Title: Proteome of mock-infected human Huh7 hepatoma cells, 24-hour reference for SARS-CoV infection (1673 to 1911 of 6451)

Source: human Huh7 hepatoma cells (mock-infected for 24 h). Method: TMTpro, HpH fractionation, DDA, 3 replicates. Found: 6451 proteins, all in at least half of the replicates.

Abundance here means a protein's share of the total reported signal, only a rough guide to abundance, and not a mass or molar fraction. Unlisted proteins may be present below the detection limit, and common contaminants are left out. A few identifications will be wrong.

1673. MRPS2 Small ribosomal subunit protein uS2m [Q9Y399] [140 ppm]
1674. RTRAF RNA transcription, translation and transport factor protein [Q9Y224] [140 ppm]
1675. OSBPL8 Oxysterol-binding protein-related protein 8 [Q9BZF1] [140 ppm]
1676. TRIM71 E3 ubiquitin-protein ligase TRIM71 [Q2Q1W2] [140 ppm]
1677. MTX1 Metaxin-1 [Q13505] [140 ppm]
1678. GRB2 Growth factor receptor-bound protein 2 [P62993] [140 ppm]
1679. RAVER1 Ribonucleoprotein PTB-binding 1 [Q8IY67] [140 ppm]
1680. SCCPDH Saccharopine dehydrogenase-like oxidoreductase [Q8NBX0] [140 ppm]
1681. PSMB3 Proteasome subunit beta type-3 [P49720] [140 ppm]
1682. TBCB Tubulin-folding cofactor B [Q99426] [140 ppm]
1683. RPL22 Large ribosomal subunit protein eL22 [P35268] [140 ppm]
1684. PAPOLA Poly(A) polymerase alpha [P51003] [140 ppm]
1685. MVD Diphosphomevalonate decarboxylase [P53602] [140 ppm]
1686. ENO3 Beta-enolase [P13929] [140 ppm]
1687. DBNL Drebrin-like protein [Q9UJU6] [140 ppm]
1688. STBD1 Starch-binding domain-containing protein 1 [O95210] [140 ppm]
1689. TARS2 Threonine--tRNA ligase, mitochondrial [Q9BW92] [140 ppm]
1690. NANS N-acetylneuraminate-9-phosphate synthase [Q9NR45] [140 ppm]
1691. AKAP13 A-kinase anchor protein 13 [Q12802] [140 ppm]
1692. POP1 Ribonucleases P/MRP protein subunit POP1 [Q99575] [140 ppm]
1693. TUBA4B Tubulin-like protein alpha-4B [Q9H853] [140 ppm]
1694. BOLA2 BolA-like protein 2 [Q9H3K6] [140 ppm]
1695. NCSTN Nicastrin [Q92542] [140 ppm]
1696. PPAN Suppressor of SWI4 1 homolog [Q9NQ55] [140 ppm]
1697. HDAC2 Histone deacetylase 2 [Q92769] [140 ppm]
1698. MTCH2 Mitochondrial carrier homolog 2 [Q9Y6C9] [140 ppm]
1699. SLK STE20-like serine/threonine-protein kinase [Q9H2G2] [140 ppm]
1700. GLYR1 Cytokine-like nuclear factor N-PAC [Q49A26] [140 ppm]
1701. ATRX Transcriptional regulator ATRX [P46100] [140 ppm]
1702. MTUS1 Microtubule-associated tumor suppressor 1 [Q9ULD2] [140 ppm]
1703. BCL2L13 Bcl-2-like protein 13 [Q9BXK5] [140 ppm]
1704. ZDHHC5 Palmitoyltransferase ZDHHC5 [Q9C0B5] [140 ppm]
1705. ACOT13 Acyl-coenzyme A thioesterase 13 [Q9NPJ3] [140 ppm]
1706. ATAD2 ATPase family AAA domain-containing protein 2 [Q6PL18] [140 ppm]
1707. PPP6R2 Serine/threonine-protein phosphatase 6 regulatory subunit 2 [O75170] [140 ppm]
1708. GNPAT Dihydroxyacetone phosphate acyltransferase [O15228] [140 ppm]
1709. NFU1 NFU1 iron-sulfur cluster scaffold homolog, mitochondrial [Q9UMS0] [140 ppm]
1710. ARPC5 Actin-related protein 2/3 complex subunit 5 [O15511] [140 ppm]
1711. GPT2 Alanine aminotransferase 2 [Q8TD30] [140 ppm]
1712. FADS1 Acyl-CoA (8-3)-desaturase [O60427] [140 ppm]
1713. CISD1 CDGSH iron-sulfur domain-containing protein 1 [Q9NZ45] [140 ppm]
1714. LUC7L3 Luc7-like protein 3 [O95232] [140 ppm]
1715. QPRT Nicotinate-nucleotide pyrophosphorylase [carboxylating] [Q15274] [140 ppm]
1716. SNU13 NHP2-like protein 1 [P55769] [140 ppm]
1717. BAZ2A Bromodomain adjacent to zinc finger domain protein 2A [Q9UIF9] [140 ppm]
1718. RPLP1 Large ribosomal subunit protein P1 [P05386] [140 ppm]
1719. DDX56 Probable ATP-dependent RNA helicase DDX56 [Q9NY93] [140 ppm]
1720. NDUFS3 NADH dehydrogenase [ubiquinone] iron-sulfur protein 3, mitochondrial [O75489] [130 ppm]
1721. SUMO2 Small ubiquitin-related modifier 2 [P61956] [130 ppm]
1722. GGT1 Glutathione hydrolase 1 proenzyme [P19440] [130 ppm]
1723. GAA Lysosomal alpha-glucosidase [P10253] [130 ppm]
1724. PYM1 Partner of Y14 and mago [Q9BRP8] [130 ppm]
1725. HCCS Holocytochrome c-type synthase [P53701] [130 ppm]
1726. NDUFAF4 NADH dehydrogenase [ubiquinone] 1 alpha subcomplex assembly factor 4 [Q9P032] [130 ppm]
1727. SEC61B Protein transport protein Sec61 subunit beta [P60468] [130 ppm]
1728. UBXN4 UBX domain-containing protein 4 [Q92575] [130 ppm]
1729. UFD1 Ubiquitin recognition factor in ER-associated degradation protein 1 [Q92890] [130 ppm]
1730. RRS1 Ribosome biogenesis regulatory protein homolog [Q15050] [130 ppm]
1731. CLASP1 CLIP-associating protein 1 [Q7Z460] [130 ppm]
1732. GTF3C5 General transcription factor 3C polypeptide 5 [Q9Y5Q8] [130 ppm]
1733. MGST1 Microsomal glutathione S-transferase 1 [P10620] [130 ppm]
1734. MAT2B Methionine adenosyltransferase 2 subunit beta [Q9NZL9] [130 ppm]
1735. RBM27 RNA-binding protein 27 [Q9P2N5] [130 ppm]
1736. COG3 Conserved oligomeric Golgi complex subunit 3 [Q96JB2] [130 ppm]
1737. ZMYM3 Zinc finger MYM-type protein 3 [Q14202] [130 ppm]
1738. TMX3 Protein disulfide-isomerase TMX3 [Q96JJ7] [130 ppm]
1739. DDT D-dopachrome decarboxylase [P30046] [130 ppm]
1740. STIM1 Stromal interaction molecule 1 [Q13586] [130 ppm]
1741. HLTF Helicase-like transcription factor [Q14527] [130 ppm]
1742. ARSL Arylsulfatase L [P51690] [130 ppm]
1743. PAPSS2 Bifunctional 3'-phosphoadenosine 5'-phosphosulfate synthase 2 [O95340] [130 ppm]
1744. PPIH Peptidyl-prolyl cis-trans isomerase H [O43447] [130 ppm]
1745. PIK3C2A Phosphatidylinositol 4-phosphate 3-kinase C2 domain-containing subunit alpha [O00443] [130 ppm]
1746. SUOX Sulfite oxidase, mitochondrial [P51687] [130 ppm]
1747. WDR75 WD repeat-containing protein 75 [Q8IWA0] [130 ppm]
1748. UBE2O (E3-independent) E2 ubiquitin-conjugating enzyme [Q9C0C9] [130 ppm]
1749. BLVRA Biliverdin reductase A [P53004] [130 ppm]
1750. MVK Mevalonate kinase [Q03426] [130 ppm]
1751. CSNK1A1 Casein kinase I isoform alpha [P48729] [130 ppm]
1752. MRPL45 Large ribosomal subunit protein mL45 [Q9BRJ2] [130 ppm]
1753. RTN3 Reticulon-3 [O95197] [130 ppm]
1754. MMS19 MMS19 nucleotide excision repair protein homolog [Q96T76] [130 ppm]
1755. ARHGAP1 Rho GTPase-activating protein 1 [Q07960] [130 ppm]
1756. ARFGAP1 ADP-ribosylation factor GTPase-activating protein 1 [Q8N6T3] [130 ppm]
1757. CYP20A1 Cytochrome P450 20A1 [Q6UW02] [130 ppm]
1758. UTP11 Probable U3 small nucleolar RNA-associated protein 11 [Q9Y3A2] [130 ppm]
1759. CTSA Lysosomal protective protein [P10619] [130 ppm]
1760. POFUT1 GDP-fucose protein O-fucosyltransferase 1 [Q9H488] [130 ppm]
1761. NAA25 N-alpha-acetyltransferase 25, NatB auxiliary subunit [Q14CX7] [130 ppm]
1762. FAM120A Constitutive coactivator of PPAR-gamma-like protein 1 [Q9NZB2] [130 ppm]
1763. TMEM33 Transmembrane protein 33 [P57088] [130 ppm]
1764. TSR1 Pre-rRNA-processing protein TSR1 homolog [Q2NL82] [130 ppm]
1765. MFN2 Mitofusin-2 [O95140] [130 ppm]
1766. NBAS NBAS subunit of NRZ tethering complex [A2RRP1] [130 ppm]
1767. AIMP2 Aminoacyl tRNA synthase complex-interacting multifunctional protein 2 [Q13155] [130 ppm]
1768. RIOX2 Ribosomal oxygenase 2 [Q8IUF8] [130 ppm]
1769. PI4K2A Phosphatidylinositol 4-kinase type 2-alpha [Q9BTU6] [130 ppm]
1770. ANXA7 Annexin A7 [P20073] [130 ppm]
1771. SDAD1 Protein SDA1 homolog [Q9NVU7] [130 ppm]
1772. MRPL19 Large ribosomal subunit protein bL19m [P49406] [130 ppm]
1773. RABL3 Rab-like protein 3 [Q5HYI8] [130 ppm]
1774. DHX38 Pre-mRNA-splicing factor ATP-dependent RNA helicase PRP16 [Q92620] [130 ppm]
1775. MSMO1 Methylsterol monooxygenase 1 [Q15800] [130 ppm]
1776. UBE2M NEDD8-conjugating enzyme Ubc12 [P61081] [130 ppm]
1777. RAI14 Ankycorbin [Q9P0K7] [130 ppm]
1778. HIP1R Huntingtin-interacting protein 1-related protein [O75146] [130 ppm]
1779. DSG2 Desmoglein-2 [Q14126] [130 ppm]
1780. EMD Emerin [P50402] [130 ppm]
1781. TRIM24 Transcription intermediary factor 1-alpha [O15164] [130 ppm]
1782. PIGS GPI-anchor transamidase component PIGS [Q96S52] [130 ppm]
1783. NUP58 Nucleoporin p58/p45 [Q9BVL2] [130 ppm]
1784. NT5E 5'-nucleotidase [P21589] [130 ppm]
1785. PKN2 Serine/threonine-protein kinase N2 [Q16513] [130 ppm]
1786. ADK Adenosine kinase [P55263] [130 ppm]
1787. MGME1 Mitochondrial genome maintenance exonuclease 1 [Q9BQP7] [130 ppm]
1788. UNC45A Protein unc-45 homolog A [Q9H3U1] [130 ppm]
1789. UTP15 U3 small nucleolar RNA-associated protein 15 homolog [Q8TED0] [130 ppm]
1790. LEMD3 Inner nuclear membrane protein Man1 [Q9Y2U8] [130 ppm]
1791. MAP2K1 Dual specificity mitogen-activated protein kinase kinase 1 [Q02750] [130 ppm]
1792. KIAA0319L Dyslexia-associated protein KIAA0319-like protein [Q8IZA0] [130 ppm]
1793. SF1 Splicing factor 1 [Q15637] [130 ppm]
1794. SCYL2 SCY1-like protein 2 [Q6P3W7] [130 ppm]
1795. SELENBP1 Methanethiol oxidase [Q13228] [130 ppm]
1796. RCN1 Reticulocalbin-1 [Q15293] [130 ppm]
1797. MORC2 ATPase MORC2 [Q9Y6X9] [130 ppm]
1798. GALE UDP-glucose 4-epimerase [Q14376] [130 ppm]
1799. GCLM Glutamate--cysteine ligase regulatory subunit [P48507] [130 ppm]
1800. PLEKHA5 Pleckstrin homology domain-containing family A member 5 [Q9HAU0] [130 ppm]
1801. NDUFA4 Cytochrome c oxidase subunit NDUFA4 [O00483] [130 ppm]
1802. PCM1 Pericentriolar material 1 protein [Q15154] [130 ppm]
1803. SMPD4 Sphingomyelin phosphodiesterase 4 [Q9NXE4] [130 ppm]
1804. LYPLA2 Acyl-protein thioesterase 2 [O95372] [130 ppm]
1805. TNS3 Tensin-3 [Q68CZ2] [130 ppm]
1806. CCDC51 Mitochondrial potassium channel [Q96ER9] [130 ppm]
1807. CORO2A Coronin-2A [Q92828] [130 ppm]
1808. PTGR1 Prostaglandin reductase 1 [Q14914] [130 ppm]
1809. TMED9 Transmembrane emp24 domain-containing protein 9 [Q9BVK6] [130 ppm]
1810. CDH2 Cadherin-2 [P19022] [130 ppm]
1811. SAR1A Small COPII coat GTPase SAR1A [Q9NR31] [130 ppm]
1812. SCAF11 Protein SCAF11 [Q99590] [130 ppm]
1813. KIAA1217 Sickle tail protein homolog [Q5T5P2] [130 ppm]
1814. THUMPD3 tRNA (guanine(6)-N(2))-methyltransferase THUMP3 [Q9BV44] [120 ppm]
1815. SPAG9 C-Jun-amino-terminal kinase-interacting protein 4 [O60271] [120 ppm]
1816. SDF2L1 Stromal cell-derived factor 2-like protein 1 [Q9HCN8] [120 ppm]
1817. SNRPD3 Small nuclear ribonucleoprotein Sm D3 [P62318] [120 ppm]
1818. SURF4 Surfeit locus protein 4 [O15260] [120 ppm]
1819. SH3KBP1 SH3 domain-containing kinase-binding protein 1 [Q96B97] [120 ppm]
1820. LSM6 U6 snRNA-associated Sm-like protein LSm6 [P62312] [120 ppm]
1821. USP15 Ubiquitin carboxyl-terminal hydrolase 15 [Q9Y4E8] [120 ppm]
1822. ELOC Elongin-C [Q15369] [120 ppm]
1823. PMM2 Phosphomannomutase 2 [O15305] [120 ppm]
1824. OCIAD1 OCIA domain-containing protein 1 [Q9NX40] [120 ppm]
1825. TRAM1 Translocating chain-associated membrane protein 1 [Q15629] [120 ppm]
1826. SCRN1 Secernin-1 [Q12765] [120 ppm]
1827. HSPA4L Heat shock 70 kDa protein 4L [O95757] [120 ppm]
1828. CTSC Dipeptidyl peptidase 1 [P53634] [120 ppm]
1829. UBFD1 Ubiquitin domain-containing protein UBFD1 [O14562] [120 ppm]
1830. PIN1 Peptidyl-prolyl cis-trans isomerase NIMA-interacting 1 [Q13526] [120 ppm]
1831. GOLGA5 Golgin subfamily A member 5 [Q8TBA6] [120 ppm]
1832. TBCE Tubulin-specific chaperone E [Q15813] [120 ppm]
1833. EPS15L1 Epidermal growth factor receptor substrate 15-like 1 [Q9UBC2] [120 ppm]
1834. LSM4 U6 snRNA-associated Sm-like protein LSm4 [Q9Y4Z0] [120 ppm]
1835. DUT Deoxyuridine 5'-triphosphate nucleotidohydrolase, mitochondrial [P33316] [120 ppm]
1836. AGFG1 Arf-GAP domain and FG repeat-containing protein 1 [P52594] [120 ppm]
1837. LUC7L2 Putative RNA-binding protein Luc7-like 2 [Q9Y383] [120 ppm]
1838. SRP9 Signal recognition particle 9 kDa protein [P49458] [120 ppm]
1839. PGLS 6-phosphogluconolactonase [O95336] [120 ppm]
1840. IREB2 Iron-responsive element-binding protein 2 [P48200] [120 ppm]
1841. ZW10 Centromere/kinetochore protein zw10 homolog [O43264] [120 ppm]
1842. SNRPD1 Small nuclear ribonucleoprotein Sm D1 [P62314] [120 ppm]
1843. DDX54 ATP-dependent RNA helicase DDX54 [Q8TDD1] [120 ppm]
1844. MOSPD2 Motile sperm domain-containing protein 2 [Q8NHP6] [120 ppm]
1845. PARN Poly(A)-specific ribonuclease PARN [O95453] [120 ppm]
1846. IPO4 Importin-4 [Q8TEX9] [120 ppm]
1847. GEMIN4 Gem-associated protein 4 [P57678] [120 ppm]
1848. SMU1 WD40 repeat-containing protein SMU1 [Q2TAY7] [120 ppm]
1849. ISCU Iron-sulfur cluster assembly enzyme ISCU [Q9H1K1] [120 ppm]
1850. ATP6V1E1 V-type proton ATPase subunit E 1 [P36543] [120 ppm]
1851. TOLLIP Toll-interacting protein [Q9H0E2] [120 ppm]
1852. CDK2 Cyclin-dependent kinase 2 [P24941] [120 ppm]
1853. PPIL1 Peptidyl-prolyl cis-trans isomerase-like 1 [Q9Y3C6] [120 ppm]
1854. ARF4 ADP-ribosylation factor 4 [P18085] [120 ppm]
1855. MRPL44 Large ribosomal subunit protein mL44 [Q9H9J2] [120 ppm]
1856. CEBPZ CCAAT/enhancer-binding protein zeta [Q03701] [120 ppm]
1857. EXOSC6 Exosome complex component MTR3 [Q5RKV6] [120 ppm]
1858. TPST1 Protein-tyrosine sulfotransferase 1 [O60507] [120 ppm]
1859. ATXN10 Ataxin-10 [Q9UBB4] [120 ppm]
1860. RNH1 Ribonuclease inhibitor [P13489] [120 ppm]
1861. TATDN1 Deoxyribonuclease TATDN1 [Q6P1N9] [120 ppm]
1862. SERPINB9 Serpin B9 [P50453] [120 ppm]
1863. HBS1L HBS1-like protein [Q9Y450] [120 ppm]
1864. ANXA3 Annexin A3 [P12429] [120 ppm]
1865. COG7 Conserved oligomeric Golgi complex subunit 7 [P83436] [120 ppm]
1866. DDX10 Probable ATP-dependent RNA helicase DDX10 [Q13206] [120 ppm]
1867. SPTLC1 Serine palmitoyltransferase 1 [O15269] [120 ppm]
1868. FLAD1 FAD synthase [Q8NFF5] [120 ppm]
1869. DDX52 Probable ATP-dependent RNA helicase DDX52 [Q9Y2R4] [120 ppm]
1870. UCHL5 Ubiquitin carboxyl-terminal hydrolase isozyme L5 [Q9Y5K5] [120 ppm]
1871. PTGFRN Prostaglandin F2 receptor negative regulator [Q9P2B2] [120 ppm]
1872. TACO1 Translational activator of cytochrome c oxidase 1 [Q9BSH4] [120 ppm]
1873. INTS3 Integrator complex subunit 3 [Q68E01] [120 ppm]
1874. ELAC2 Zinc phosphodiesterase ELAC protein 2 [Q9BQ52] [120 ppm]
1875. BCAT2 Branched-chain-amino-acid aminotransferase, mitochondrial [O15382] [120 ppm]
1876. THOC7 THO complex subunit 7 [Q6I9Y2] [120 ppm]
1877. EARS2 Nondiscriminating glutamyl-tRNA synthetase EARS2, mitochondrial [Q5JPH6] [120 ppm]
1878. VAC14 Protein VAC14 homolog [Q08AM6] [120 ppm]
1879. GYS1 Glycogen [starch] synthase, muscle [P13807] [120 ppm]
1880. COG5 Conserved oligomeric Golgi complex subunit 5 [Q9UP83] [120 ppm]
1881. PPP1R7 Protein phosphatase 1 regulatory subunit 7 [Q15435] [120 ppm]
1882. SCAMP3 Secretory carrier-associated membrane protein 3 [O14828] [120 ppm]
1883. GALM Galactose mutarotase [Q96C23] [120 ppm]
1884. METTL3 N(6)-adenosine-methyltransferase catalytic subunit METTL3 [Q86U44] [120 ppm]
1885. NUP88 Nuclear pore complex protein Nup88 [Q99567] [120 ppm]
1886. ECI2 Enoyl-CoA delta isomerase 2 [O75521] [120 ppm]
1887. DNM2 Dynamin-2 [P50570] [120 ppm]
1888. VPS45 Vacuolar protein sorting-associated protein 45 [Q9NRW7] [120 ppm]
1889. CHKA Choline kinase alpha [P35790] [120 ppm]
1890. MMAB Corrinoid adenosyltransferase MMAB [Q96EY8] [120 ppm]
1891. DUSP9 Dual specificity protein phosphatase 9 [Q99956] [120 ppm]
1892. HSPA14 Heat shock 70 kDa protein 14 [Q0VDF9] [120 ppm]
1893. RFC3 Replication factor C subunit 3 [P40938] [120 ppm]
1894. SLC12A7 Solute carrier family 12 member 7 [Q9Y666] [120 ppm]
1895. SRM Spermidine synthase [P19623] [120 ppm]
1896. ASGR2 Asialoglycoprotein receptor 2 [P07307] [120 ppm]
1897. RBM34 RNA-binding protein 34 [P42696] [120 ppm]
1898. LAMA5 Laminin subunit alpha-5 [O15230] [120 ppm]
1899. BMS1 Ribosome biogenesis protein BMS1 homolog [Q14692] [120 ppm]
1900. NCAPH Condensin complex subunit 2 [Q15003] [120 ppm]
1901. SPR Sepiapterin reductase [P35270] [120 ppm]
1902. ILVBL 2-hydroxyacyl-CoA lyase 2 [A1L0T0] [120 ppm]
1903. CTPS2 CTP synthase 2 [Q9NRF8] [120 ppm]
1904. STX5 Syntaxin-5 [Q13190] [120 ppm]
1905. PLD3 5'-3' exonuclease PLD3 [Q8IV08] [120 ppm]
1906. HIBADH 3-hydroxyisobutyrate dehydrogenase, mitochondrial [P31937] [120 ppm]
1907. CWC22 Pre-mRNA-splicing factor CWC22 homolog [Q9HCG8] [120 ppm]
1908. UBE4B Ubiquitin conjugation factor E4 B [O95155] [120 ppm]
1909. RRM2 Ribonucleoside-diphosphate reductase subunit M2 [P31350] [120 ppm]
1910. QSOX2 Sulfhydryl oxidase 2 [Q6ZRP7] [120 ppm]
1911. COPZ1 Coatomer subunit zeta-1 [P61923] [120 ppm]